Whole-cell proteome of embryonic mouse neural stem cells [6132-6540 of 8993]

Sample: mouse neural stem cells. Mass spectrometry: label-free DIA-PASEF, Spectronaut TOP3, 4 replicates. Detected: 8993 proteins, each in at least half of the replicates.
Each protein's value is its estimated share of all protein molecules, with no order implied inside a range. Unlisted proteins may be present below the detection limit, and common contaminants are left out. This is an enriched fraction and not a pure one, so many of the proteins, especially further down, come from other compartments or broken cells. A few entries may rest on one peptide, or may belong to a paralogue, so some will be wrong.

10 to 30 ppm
gene	protein name	usual location
Abcb1b	ATP-dependent translocase ABCB1	cell membrane and apical cell membrane
Abhd17b	Alpha/beta hydrolase domain-containing protein 17B	cell membrane and recycling endosome membrane
Acot8	Acyl-coenzyme A thioesterase 8	peroxisome
Acox3	Peroxisomal acyl-coenzyme A oxidase 3	peroxisome
Acp6	Lysophosphatidic acid phosphatase type 6	mitochondrion
Adam15	Disintegrin and metalloproteinase domain-containing protein 15	endomembrane system and cell junction
Adat1	tRNA-specific adenosine deaminase 1	
Adat3	Probable inactive tRNA-specific adenosine deaminase-like protein 3	
Adgrb1	Adhesion G protein-coupled receptor B1	cell membrane and cell projection
Aftph	Aftiphilin	cytoplasm and perinuclear region
Ahsp	Alpha-hemoglobin-stabilizing protein	cytoplasm
Ak6	Adenylate kinase isoenzyme 6	cytoplasm and nucleus
Akap10	A-kinase anchor protein 10, mitochondrial	mitochondrion and membrane
Alkbh3	Alpha-ketoglutarate-dependent dioxygenase alkB homolog 3	nucleus and cytoplasm
Alkbh4	Alpha-ketoglutarate-dependent dioxygenase alkB homolog 4	cytoplasm and nucleus
Alms1	Centrosome-associated protein ALMS1	cytoplasm and cytoskeleton
Alpk2	Alpha-protein kinase 2	basolateral cell membrane
Ank3	Ankyrin-3	cytoplasm and cytoskeleton
Ap1s3	AP-1 complex subunit sigma-3	Golgi and cytoplasmic vesicle membrane
Ap4m1	AP-4 complex subunit mu-1	Golgi and early endosome
Ap5z1	AP-5 complex subunit zeta-1	cytoplasm and nucleus
Apbb1ip	Amyloid beta A4 precursor protein-binding family B member 1-interacting protein	cell membrane and cell projection
Apc2	Adenomatous polyposis coli protein 2	cytoplasm and cytoskeleton
Arap1	Arf-GAP with Rho-GAP domain, ANK repeat and PH domain-containing protein 1	cytoplasm and Golgi
Arfgef2	Brefeldin A-inhibited guanine nucleotide-exchange protein 2	cytoplasm and membrane
Arg1	Arginase-1	cytoplasm and cytoplasmic granule
Arhgap11a	Rho GTPase-activating protein 11A	nucleus
Astn1	Astrotactin-1	cell membrane and perikaryon
Atf6b	Cyclic AMP-dependent transcription factor ATF-6 beta	endoplasmic reticulum and nucleus
Atp2c1	Calcium-transporting ATPase type 2C member 1	Golgi
Atpaf1	ATP synthase mitochondrial F1 complex assembly factor 1	mitochondrion
Atrn	Attractin	cell membrane
Atxn3	Ataxin-3	nucleus and lysosome
B1ARW8	Uncharacterized protein C1orf122 homolog	
Bap1	Ubiquitin carboxyl-terminal hydrolase BAP1	cytoplasm and nucleus
Bbx	HMG box transcription factor BBX	nucleus
Becn1	Beclin-1	cytoplasm and Golgi
Bloc1s5	Biogenesis of lysosome-related organelles complex 1 subunit 5	
Bmi1	Polycomb complex protein BMI-1	nucleus and cytoplasm
Bmpr2	Bone morphogenetic protein receptor type-2	cell membrane
Boc	Brother of CDO	membrane
Bsn	Protein bassoon	cytoplasm and presynaptic active zone
Btbd7	BTB/POZ domain-containing protein 7	nucleus
Btbd9	BTB/POZ domain-containing protein 9	
Camkmt	Calmodulin-lysine N-methyltransferase	cytoplasm and nucleus
Caskin2	Caskin-2	cytoplasm
Ccdc127	Coiled-coil domain-containing protein 127	
Ccdc8	Coiled-coil domain-containing protein 8 homolog	cytoplasm and cytoskeleton
Ccny	Cyclin-Y	cell membrane
Cd200	OX-2 membrane glycoprotein	cell membrane
Cd63	CD63 antigen	cell membrane and lysosome
Cdc25c	M-phase inducer phosphatase 3	nucleus
Cdc6	Cell division control protein 6 homolog	nucleus and cytoplasm
Cdh17	Cadherin-17	cell membrane
Cdk19	Cyclin-dependent kinase 19	cytoplasm and perinuclear region
Cdyl	Chromodomain Y-like protein	nucleus and chromosome
Cenpp	Centromere protein P	nucleus and chromosome
Cenps	Centromere protein S	nucleus and chromosome
Cenpu	Centromere protein U	cytoplasm and nucleus
Cep85	Centrosomal protein of 85 kDa	cytoplasm and cytoskeleton
Cfap410	Cilia- and flagella-associated protein 410	cell projection and cilium
Chn1	N-chimaerin	
Clcn6	H(+)/Cl(-) exchange transporter 6	late endosome membrane
Cldnd1	Claudin domain-containing protein 1	cell junction and tight junction
Clk2	Dual specificity protein kinase CLK2	nucleus
Clvs1	Clavesin-1	Golgi and early endosome membrane
Cmpk2	UMP-CMP kinase 2, mitochondrial	mitochondrion
Cnnm4	Metal transporter CNNM4	cell membrane
Cnp	2',3'-cyclic-nucleotide 3'-phosphodiesterase	membrane and melanosome
Cog4	Conserved oligomeric Golgi complex subunit 4	cytoplasm and cytosol
Cop1	E3 ubiquitin-protein ligase COP1	nucleus and cytoplasm
Coprs	Coordinator of PRMT5 and differentiation stimulator	nucleus
Coq7	NADPH-dependent 3-demethoxyubiquinone 3-hydroxylase, mitochondrial	mitochondrion
Cpap	Centrosomal P4.1-associated protein	cytoplasm and cytoskeleton
Cr1l	Complement component receptor 1-like protein	membrane
Cradd	Death domain-containing protein CRADD	cytoplasm and nucleus
Crat	Carnitine O-acetyltransferase	endoplasmic reticulum and peroxisome
Crtap	Cartilage-associated protein	secreted and extracellular space
Csnk1g1	Casein kinase I isoform gamma-1	cytoplasm
Cspg4	Chondroitin sulfate proteoglycan 4	cell membrane and apical cell membrane
Ctdspl2	CTD small phosphatase-like protein 2	
Dapp1	Dual adapter for phosphotyrosine and 3-phosphotyrosine and 3-phosphoinositide	cytoplasm and membrane
Dcbld2	Discoidin, CUB and LCCL domain-containing protein 2	membrane
Dcp2	m7GpppN-mRNA hydrolase	cytoplasm and p-body
Dcxr	L-xylulose reductase	membrane and apical cell membrane
Ddhd2	Triacylglycerol hydrolase DDHD2	cytoplasm and cytosol
Ddx25	ATP-dependent RNA helicase DDX25	cytoplasm and nucleus
Def6	Differentially expressed in FDCP 6	cytoplasm and cell membrane
Def8	Differentially expressed in FDCP 8	
Desi2	Deubiquitinase DESI2	cytoplasm
Dgke	Diacylglycerol kinase epsilon	membrane and cytoplasm
Dis3l	DIS3-like exonuclease 1	cytoplasm
Dixdc1	Dixin	cell junction and focal adhesion
Dolk	Dolichol kinase	endoplasmic reticulum
Dtx2	Probable E3 ubiquitin-protein ligase DTX2	cytoplasm and nucleus
Dusp23	Dual specificity protein phosphatase 23	cytoplasm and cytosol
Dync2i1	Cytoplasmic dynein 2 intermediate chain 1	cell projection and cilium
Dysf	Dysferlin	cell membrane and sarcolemma
E2f5	Transcription factor E2F5	nucleus
Ebpl	Emopamil-binding protein-like	endoplasmic reticulum
Efnb3	Ephrin-B3	membrane
Efr3b	Protein EFR3 homolog B	cell membrane and cytoplasm
Efs	Embryonal Fyn-associated substrate	
Ehhadh	Peroxisomal bifunctional enzyme	peroxisome
Eid3	EP300-interacting inhibitor of differentiation 3	nucleus and cytoplasm
Epb42	Protein 4.2	cell membrane and cytoplasm
Epha5	Ephrin type-A receptor 5	cell membrane and cell projection
Erap1	Endoplasmic reticulum aminopeptidase 1	endoplasmic reticulum
Erbb2	Receptor tyrosine-protein kinase erbB-2	cell membrane and cell projection
Esco2	N-acetyltransferase ESCO2	nucleus and chromosome
Etnk1	Ethanolamine kinase 1	cytoplasm
Eurl	Protein EURL homolog	
Exoc6	Exocyst complex component 6	cytoplasm and perinuclear region
Ext1	Exostosin-1	Golgi and endoplasmic reticulum
F8a1	40-kDa huntingtin-associated protein	cytoplasm and nucleus
Fam184b	Protein FAM184B	
Fam20b	Glycosaminoglycan xylosylkinase	Golgi
Fam216a	Protein FAM216A	
Fam222b	Protein FAM222B	
Fam3a	Protein FAM3A	secreted
Fanca	Fanconi anemia group A protein homolog	nucleus and cytoplasm
Fars2	Phenylalanine--tRNA ligase, mitochondrial	mitochondrion
Fastkd2	FAST kinase domain-containing protein 2, mitochondrial	mitochondrion
Fbh1	F-box DNA helicase 1	nucleus and chromosome
Fbxo11	F-box only protein 11	nucleus and chromosome
Fbxo28	F-box only protein 28	chromosome and centromere
Fbxo6	F-box only protein 6	cytoplasm
Fbxo7	F-box only protein 7	cytoplasm and nucleus
Fer	Tyrosine-protein kinase Fer	cytoplasm and cytoskeleton
Fermt3	Fermitin family homolog 3	cell projection and podosome
Fhip1b	FHF complex subunit HOOK-interacting protein 1B	
Fig4	Polyphosphoinositide phosphatase	endosome membrane
Fnip1	Folliculin-interacting protein 1	lysosome and cytoplasm
Foxj2	Forkhead box protein J2	nucleus
Foxo3	Forkhead box protein O3	cytoplasm and cytosol
Fuom	Fucose mutarotase	
Fzd8	Frizzled-8	membrane and Golgi
Gatad1	GATA zinc finger domain-containing protein 1	nucleus
Gatb	Glutamyl-tRNA(Gln) amidotransferase subunit B, mitochondrial	mitochondrion
Gdap1	Ganglioside-induced differentiation-associated protein 1	mitochondrion and cytoplasm
Gdap2	Ganglioside-induced differentiation-associated protein 2	
Ggct	Gamma-glutamylcyclotransferase	
Gid4	Glucose-induced degradation protein 4 homolog	
Glce	D-glucuronyl C5-epimerase	Golgi
Glrx	Glutaredoxin-1	cytoplasm
Gnaz	Guanine nucleotide-binding protein G(z) subunit alpha	membrane
Gng7	Guanine nucleotide-binding protein G(I)/G(S)/G(O) subunit gamma-7	cell membrane
Grtp1	Growth hormone-regulated TBC protein 1	
Gstcd	Glutathione S-transferase C-terminal domain-containing protein	cytoplasm
Gtf2h5	General transcription factor IIH subunit 5	nucleus and cytoplasm
Gtf2ird1	General transcription factor II-I repeat domain-containing protein 1	nucleus
Gtpbp6	Putative GTP-binding protein 6	
Gypc	Glycophorin-C	cell membrane
Hace1	E3 ubiquitin-protein ligase HACE1	Golgi and cytoplasm
Haspin	Serine/threonine-protein kinase haspin	nucleus and chromosome
Haus2	HAUS augmin-like complex subunit 2	cytoplasm and cytoskeleton
Hdac7	Histone deacetylase 7	nucleus and cytoplasm
Hectd2	Probable E3 ubiquitin-protein ligase HECTD2	
Hint3	Adenosine 5'-monophosphoramidase HINT3	cytoplasm and nucleus
Hmg20a	High mobility group protein 20A	nucleus
Homer2	Homer protein homolog 2	cytoplasm and cell membrane
Iba57	Iron-sulfur cluster assembly factor IBA57, mitochondrial	mitochondrion
Icam1	Intercellular adhesion molecule 1	membrane
Ift57	Intraflagellar transport protein 57 homolog	cell projection and cilium
Ift70a1	Intraflagellar transport protein 70A1	cell projection and cilium
Igsf11	Immunoglobulin superfamily member 11	cell membrane
Ing4	Inhibitor of growth protein 4	nucleus
Insm1	Insulinoma-associated protein 1	nucleus
Ip6k2	Inositol hexakisphosphate kinase 2	nucleus
Itfg2	KICSTOR complex protein ITFG2	lysosome
Itm2c	Integral membrane protein 2C	lysosome and cell membrane
Itsn2	Intersectin-2	cytoplasm
Jam2	Junctional adhesion molecule B	cell membrane and cell junction
Jarid2	Protein Jumonji	nucleus
Jund	Transcription factor JunD	nucleus
Kank4	KN motif and ankyrin repeat domain-containing protein 4	cytoplasm
Kansl1	KAT8 regulatory NSL complex subunit 1	nucleus and chromosome
Kansl3	KAT8 regulatory NSL complex subunit 3	nucleus and mitochondrion
Kat6a	Histone acetyltransferase KAT6A	nucleus and nucleolus
Kctd3	BTB/POZ domain-containing protein KCTD3	cell membrane
Kiaa0232	Uncharacterized protein KIAA0232	
Kif27	Kinesin-like protein KIF27	cytoplasm and cytoskeleton
Klhl1	Kelch-like protein 1	cytoplasm and cytoskeleton
Kmt2a	Histone-lysine N-methyltransferase 2A	nucleus
Kmt5b	Histone-lysine N-methyltransferase KMT5B	nucleus and chromosome
L3mbtl2	Lethal(3)malignant brain tumor-like protein 2	nucleus
L3mbtl3	Lethal(3)malignant brain tumor-like protein 3	nucleus
Lama5	Laminin subunit alpha-5	secreted and extracellular space
Limk2	LIM domain kinase 2	cytoplasm and cytoskeleton
Lipg	Endothelial lipase	secreted
Lnx2	Ligand of Numb protein X 2	
Lpin2	Phosphatidate phosphatase LPIN2	nucleus and cytoplasm
Lrrc49	Leucine-rich repeat-containing protein 49	cytoplasm and cytoskeleton
Lrrc7	Leucine-rich repeat-containing protein 7	cytoplasm and postsynaptic density
Lyz1	Lysozyme C-1	secreted
Lztr1	Leucine-zipper-like transcriptional regulator 1	endomembrane system and recycling endosome
Lzts1	Leucine zipper putative tumor suppressor 1	cytoplasm and cell membrane
Mad2l2	Mitotic spindle assembly checkpoint protein MAD2B	nucleus and cytoplasm
Magt1	Dolichyl-diphosphooligosaccharide--protein glycosyltransferase subunit MAGT1	cell membrane and endoplasmic reticulum
Maml1	Mastermind-like protein 1	nucleus
Man1a2	Mannosyl-oligosaccharide 1,2-alpha-mannosidase IB	Golgi
Mapk8ip2	C-Jun-amino-terminal kinase-interacting protein 2	cytoplasm
Mbip	MAP3K12-binding inhibitory protein 1	nucleus and cytoplasm
Mcm10	Protein MCM10 homolog	nucleus
Mcrip1	Mapk-regulated corepressor-interacting protein 1	nucleus and cytoplasm
Med13l	Mediator of RNA polymerase II transcription subunit 13-like	nucleus
Mettl17	Ribosome assembly protein METTL17, mitochondrial	mitochondrion
Mettl21A	Protein N-lysine methyltransferase METTL21A	cytoplasm
Mga	MAX gene-associated protein	nucleus
Mgme1	Mitochondrial genome maintenance exonuclease 1	mitochondrion
Mgrn1	E3 ubiquitin-protein ligase MGRN1	early endosome and cytoplasm
Mgst1	Microsomal glutathione S-transferase 1	endoplasmic reticulum and mitochondrion
Mindy2	Ubiquitin carboxyl-terminal hydrolase MINDY-2	
Mis18a	Protein Mis18-alpha	nucleus and chromosome
Mkrn1	E3 ubiquitin-protein ligase makorin-1	
Mlycd	Malonyl-CoA decarboxylase, mitochondrial	cytoplasm and mitochondrion
Mmaa	Methylmalonic aciduria type A homolog, mitochondrial	mitochondrion and cytoplasm
Mnd1	Meiotic nuclear division protein 1 homolog	nucleus
Mnt	Max-binding protein MNT	nucleus
Mov10	Putative helicase MOV-10	cytoplasm and p-body
Mpg	DNA-3-methyladenine glycosylase	cytoplasm and mitochondrion
Mrm1	rRNA methyltransferase 1, mitochondrial	mitochondrion
Mrpl32	Large ribosomal subunit protein bL32m	mitochondrion
Msantd3	Myb/SANT-like DNA-binding domain-containing protein 3	
Msh5	MutS protein homolog 5	
Msl3	MSL complex subunit 3	nucleus
Mthfsd	Methenyltetrahydrofolate synthase domain-containing protein	
Mttp	Microsomal triglyceride transfer protein large subunit	endoplasmic reticulum and Golgi
Myadm	Myeloid-associated differentiation marker	membrane
Mzt1	Mitotic-spindle organizing protein 1	cytoplasm and cytoskeleton
Nat2	Arylamine N-acetyltransferase 2	cytoplasm
Ncdn	Neurochondrin	cytoplasm and cytosol
Nceh1	Neutral cholesterol ester hydrolase 1	cell membrane and microsome
Ndufv3	NADH dehydrogenase [ubiquinone] flavoprotein 3, mitochondrial	mitochondrion
Nedd9	Enhancer of filamentation 1	cytoplasm and cell cortex
Neurod6	Neurogenic differentiation factor 6	nucleus
Nhsl1	NHS-like protein 1	
Nid1	Nidogen-1	secreted and extracellular space
Nlk	Serine/threonine-protein kinase NLK	nucleus and cytoplasm
Nog	Noggin	secreted
Notch3	Neurogenic locus notch homolog protein 3	cell membrane and nucleus
Npat	Protein NPAT	nucleus
Nr1h2	Oxysterols receptor LXR-beta	nucleus
Nr2c1	Nuclear receptor subfamily 2 group C member 1	nucleus and pml body
Nt5dc1	5'-nucleotidase domain-containing protein 1	
Ntpcr	Cancer-related nucleoside-triphosphatase homolog	
Nudt7	Peroxisomal coenzyme A diphosphatase NUDT7	peroxisome
Numb	Protein numb homolog	cell membrane and endosome membrane
Otud5	OTU domain-containing protein 5	nucleus
Oxnad1	Oxidoreductase NAD-binding domain-containing protein 1	
P03987	Ig gamma-3 chain C region	cell membrane and secreted
Pam	Peptidyl-glycine alpha-amidating monooxygenase	cytoplasmic vesicle and secretory vesicle membrane
Parvb	Beta-parvin	cell junction and focal adhesion
Pbx3	Pre-B-cell leukemia transcription factor 3	nucleus
Pdcd7	Programmed cell death protein 7	nucleus
Pdk2	[Pyruvate dehydrogenase (acetyl-transferring)] kinase isozyme 2, mitochondrial	mitochondrion
Pdp1	[Pyruvate dehydrogenase [acetyl-transferring]]-phosphatase 1, mitochondrial	mitochondrion
Pigo	GPI ethanolamine phosphate transferase 3, catalytic subunit	endoplasmic reticulum
Pknox1	Homeobox protein PKNOX1	nucleus
Pla2g15	Lysosomal phospholipase A and acyltransferase	secreted and lysosome
Pla2g6	85/88 kDa calcium-independent phospholipase A2	cytoplasm and cell membrane
Plch1	1-phosphatidylinositol 4,5-bisphosphate phosphodiesterase eta-1	cytoplasm and membrane
Plekhg2	Pleckstrin homology domain-containing family G member 2	
Plekhj1	Pleckstrin homology domain-containing family J member 1	
Plekho2	Pleckstrin homology domain-containing family O member 2	
Plxna3	Plexin-A3	cell membrane
Plxnb3	Plexin-B3	cell membrane
Pnpla8	Calcium-independent phospholipase A2-gamma	endoplasmic reticulum and mitochondrion
Pof1b	Protein POF1B	cell junction and tight junction
Polr2m	DNA-directed RNA polymerase II subunit GRINL1A	nucleus
Ppcdc	Phosphopantothenoylcysteine decarboxylase	
Ppm1d	Protein phosphatase 1D	nucleus and cytoplasm
Ppp2r3c	Serine/threonine-protein phosphatase 2A regulatory subunit B'' subunit gamma	nucleus and cytoplasm
Prdm10	PR domain zinc finger protein 10	nucleus
Prdm8	PR domain zinc finger protein 8	nucleus
Prkab2	5'-AMP-activated protein kinase subunit beta-2	
Prnp	Major prion protein	cell membrane and Golgi
Proser3	Proline and serine-rich protein 3	cytoplasm and cytoskeleton
Ptdss1	Phosphatidylserine synthase 1	endoplasmic reticulum
Ptp4a1	Protein tyrosine phosphatase type IVA 1	cell membrane and early endosome
Ptprk	Receptor-type tyrosine-protein phosphatase kappa	membrane
Q9D2X8	Uncharacterized protein C8orf76 homolog	
Q9D9H8	Mitochondrial protein C2orf69 homolog	mitochondrion
Rab11fip2	Rab11 family-interacting protein 2	cell membrane and recycling endosome membrane
Rab34	Ras-related protein Rab-34	cytoplasm and Golgi
Rasa2	Ras GTPase-activating protein 2	cell membrane
Rbm4	RNA-binding protein 4	nucleus and nucleolus
Rc3h1	Roquin-1	cytoplasm and p-body
Reln	Reelin	secreted and extracellular space
Rfwd3	E3 ubiquitin-protein ligase RFWD3	nucleus and pml body
Ripor1	Rho family-interacting cell polarization regulator 1	cytoplasm and Golgi
Rnf216	E3 ubiquitin-protein ligase RNF216	cytoplasm and cytoplasmic vesicle
Rnf34	E3 ubiquitin-protein ligase RNF34	cell membrane and endomembrane system
Rnf4	E3 ubiquitin-protein ligase RNF4	cytoplasm and nucleus
Rnf5	E3 ubiquitin-protein ligase RNF5	cell membrane and mitochondrion
Rnf7	RING-box protein 2	cytoplasm and nucleus
Rpain	RPA-interacting protein	nucleus
Rpusd4	Pseudouridylate synthase RPUSD4, mitochondrial	mitochondrion and nucleus
Rtn4ip1	NAD(P)H oxidoreductase RTN4IP1, mitochondrial	mitochondrion
Rtn4rl2	Reticulon-4 receptor-like 2	cell membrane and membrane raft
S100a10	Protein S100-A10	
Sac3d1	SAC3 domain-containing protein 1	cytoplasm and cytoskeleton
Samtor	S-adenosylmethionine sensor upstream of mTORC1	
Sav1	Protein salvador homolog 1	nucleus and cytoplasm
Sdf2	Stromal cell-derived factor 2	secreted
Selenow	Selenoprotein W	cytoplasm
Sema6a	Semaphorin-6A	cell membrane
Senp5	Sentrin-specific protease 5	nucleus and nucleolus
Serhl	Serine hydrolase-like protein	cytoplasm and perinuclear region
Serpine2	Glia-derived nexin	secreted and extracellular space
Sft2d2	Vesicle transport protein SFT2B	membrane
Sh3bp2	SH3 domain-binding protein 2	
Sharpin	Sharpin	cytoplasm and cytosol
Siah1a	E3 ubiquitin-protein ligase SIAH1A	cytoplasm and nucleus
Sipa1	Signal-induced proliferation-associated protein 1	nucleus and cytoplasm
Sirt7	NAD-dependent protein deacetylase sirtuin-7	nucleus and nucleolus
Slc20a1	Sodium-dependent phosphate transporter 1	cell membrane
Slc22a23	Solute carrier family 22 member 23	membrane
Slc25a23	Mitochondrial adenyl nucleotide antiporter SLC25A23	mitochondrion
Slc25a37	Mitoferrin-1	mitochondrion
Slc35c1	GDP-fucose transporter 1	Golgi
Slc38a10	Solute carrier family 38 member 10	membrane
Slc43a1	Large neutral amino acids transporter small subunit 3	cell membrane and apical cell membrane
Slc6a15	Sodium-dependent neutral amino acid transporter B(0)AT2	membrane
Slc6a6	Sodium- and chloride-dependent taurine transporter	cell membrane
Smdt1	Essential MCU regulator, mitochondrial	mitochondrion
Smyd2	N-lysine methyltransferase SMYD2	cytoplasm and cytosol
Snap91	Clathrin coat assembly protein AP180	cell membrane and membrane
Snapc2	snRNA-activating protein complex subunit 2	nucleus
Snca	Alpha-synuclein	cytoplasm and membrane
Snx10	Sorting nexin-10	cytoplasm and endosome membrane
Sp8	Transcription factor Sp8	nucleus
Spg7	Mitochondrial inner membrane m-AAA protease component paraplegin	mitochondrion
Spta1	Spectrin alpha chain, erythrocytic 1	cytoplasm and cytoskeleton
Sptlc2	Serine palmitoyltransferase 2	endoplasmic reticulum
Sqor	Sulfide:quinone oxidoreductase, mitochondrial	mitochondrion
Srgap1	SLIT-ROBO Rho GTPase-activating protein 1	
Ss18l2	SS18-like protein 2	
Stab1	Stabilin-1	membrane
Stard5	StAR-related lipid transfer protein 5	
Stil	SCL-interrupting locus protein homolog	cytoplasm and cytosol
Stim1	Stromal interaction molecule 1	cell membrane and endoplasmic reticulum
Stk16	Serine/threonine-protein kinase 16	cytoplasm and perinuclear region
Stx16	Syntaxin-16	Golgi
Sumf1	Formylglycine-generating enzyme	endoplasmic reticulum
Syt7	Synaptotagmin-7	cell membrane and presynaptic cell membrane
Szrd1	SUZ RNA-binding domain-containing	
Taf1b	TATA box-binding protein-associated factor RNA polymerase I subunit B	nucleus and nucleolus
Tcf7l1	Transcription factor 7-like 1	nucleus
Tead2	Transcriptional enhancer factor TEF-4	nucleus
Tecpr1	Tectonin beta-propeller repeat-containing protein 1	cytoplasmic vesicle and autophagosome membrane
Thap4	Peroxynitrite isomerase THAP4	cytoplasm and nucleus
Thnsl1	Threonine synthase-like 1	
Thoc7	THO complex subunit 7 homolog	cytoplasm and nucleus
Tiam1	Rho guanine nucleotide exchange factor TIAM1	cell junction and cell membrane
Ticrr	Treslin	nucleus
Timm17a	Mitochondrial import inner membrane translocase subunit Tim17-A	mitochondrion
Tmem120a	Transmembrane protein 120A	cell membrane and nucleus
Tmem177	Transmembrane protein 177	mitochondrion
Tmem205	Transmembrane protein 205	membrane
Tmem237	Transmembrane protein 237	membrane and cell projection
Tmem59	Transmembrane protein 59	late endosome membrane and lysosome
Tmem67	Meckelin	cell membrane and endoplasmic reticulum
Tnks	Poly [ADP-ribose] polymerase tankyrase-1	cytoplasm and Golgi
Trappc14	Trafficking protein particle complex subunit 14	cytoplasm and cytoskeleton
Trerf1	Transcriptional-regulating factor 1	nucleus
Trim25	E3 ubiquitin/ISG15 ligase TRIM25	cytoplasm and stress granule
Trim35	E3 ubiquitin-protein ligase TRIM35	cytoplasm and nucleus
Trip4	Activating signal cointegrator 1	nucleus and cytoplasm
Trmt10c	tRNA methyltransferase 10 homolog C	mitochondrion
Ttc38	Tetratricopeptide repeat protein 38	
Ttll1	Polyglutamylase complex subunit TTLL1	cytoplasm and cytoskeleton
Tubgcp5	Gamma-tubulin complex component 5	cytoplasm and cytoskeleton
Tusc2	Tumor suppressor candidate 2	
Twsg1	Twisted gastrulation protein homolog 1	secreted
Txn2	Thioredoxin, mitochondrial	mitochondrion
Tysnd1	Peroxisomal leader peptide-processing protease	peroxisome
U2af1l4	Splicing factor U2AF 26 kDa subunit	nucleus and cytoplasm
Ube3b	Ubiquitin-protein ligase E3B	postsynaptic density
Ubiad1	UbiA prenyltransferase domain-containing protein 1	endoplasmic reticulum and Golgi
Ubxn10	UBX domain-containing protein 10	cell projection and cilium
Urm1	Ubiquitin-related modifier 1	cytoplasm
Usb1	U6 snRNA phosphodiesterase 1	nucleus
Usp37	Ubiquitin carboxyl-terminal hydrolase 37	nucleus and chromosome
Vill	Villin-like protein	
Vps13a	Intermembrane lipid transfer protein VPS13A	mitochondrion and endoplasmic reticulum
Vps37a	Vacuolar protein sorting-associated protein 37A	late endosome membrane and nucleus
Vps41	Vacuolar protein sorting-associated protein 41 homolog	endosome membrane and late endosome membrane
Vwa8	von Willebrand factor A domain-containing protein 8	mitochondrion
Wdr24	GATOR2 complex protein WDR24	lysosome
Wdr53	WD repeat-containing protein 53	
Wdr81	WD repeat-containing protein 81	early endosome membrane and late endosome membrane
Wfs1	Wolframin	endoplasmic reticulum and cytoplasmic vesicle
Yod1	Ubiquitin thioesterase OTU1	cytoplasm
Zbtb33	Transcriptional regulator Kaiso	nucleus
Zc4h2	Zinc finger C4H2 domain-containing protein	cytoplasm and nucleus
Zcchc17	Zinc finger CCHC domain-containing protein 17	nucleus and nucleolus
Zfand2b	AN1-type zinc finger protein 2B	endoplasmic reticulum
Zfand3	AN1-type zinc finger protein 3	
Zfp184	Zinc finger protein 184	nucleus
Zfp69	Zinc finger protein 69	nucleus
Zfta	Zinc finger translocation-associated protein	
Zfyve16	Zinc finger FYVE domain-containing protein 16	cytoplasm and early endosome membrane
Zik1	Zinc finger protein interacting with ribonucleoprotein K	nucleus
Znf518a	Zinc finger protein 518A	nucleus
Znf536	Zinc finger protein 536	nucleus
Znf800	Zinc finger protein 800	nucleus
Znhit3	Zinc finger HIT domain-containing protein 3	cytoplasm and nucleus
Zyg11a	Protein zyg-11 homolog A	